## CELE_F53H1.4, PHD-type domain-containing protein in Caenorhabditis elegans

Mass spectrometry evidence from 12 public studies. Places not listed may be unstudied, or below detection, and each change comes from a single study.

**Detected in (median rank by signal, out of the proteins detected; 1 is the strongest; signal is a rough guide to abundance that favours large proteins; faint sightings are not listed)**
young adult — no. 2000 of 5400 (1 study)
gonad — no. 1700 of 2700 (1 study)
whole organism — no. 2600 of 4800 (4 studies, 1900 to 3100)
whole animal — no. 2700 of 5000 (3 studies, 2500 to 2900)

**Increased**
day 6 vs day 0, wild type [insoluble protein aggregates from Caenorhabditis elegans]: 1.7x (n=3)
ufd-3 mutant vs wild type [whole Caenorhabditis elegans worms]: 1.7x (n=3)
rpn-6 RNAi vs empty vector RNAi [whole day 5 adult Caenorhabditis elegans worms]: quantified only in rpn-6 RNAi (n=3)

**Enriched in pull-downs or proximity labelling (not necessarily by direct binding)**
TurboID::NPP-14 pull-down vs TurboID::PIE-1 3'UTR control [TurboID proximity-labelling pull-downs from adult Caenorhabditis elegans]: 2.4x (n=3)

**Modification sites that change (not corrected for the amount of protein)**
K100 ubiquitination (diGly remnant on lysine) (Q86MG4): rpn-6 RNAi vs empty-vector RNAi [whole day-5 adult Caenorhabditis elegans worms]: 2.3x higher (n=3)